**Beta-adaptin-like protein (LOC_Os03g23950), Oryza sativa**

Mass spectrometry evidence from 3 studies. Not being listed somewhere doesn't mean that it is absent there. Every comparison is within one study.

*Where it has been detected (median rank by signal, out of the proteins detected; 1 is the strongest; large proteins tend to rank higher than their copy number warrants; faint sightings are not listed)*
leaf (Oryza sativa with Magnaporthe oryzae) — #530 of 2300 (1 study)
anther — #1200 of 2000 (1 study)
leaf — #2800 of 6600 (2 studies, 610 to 5000)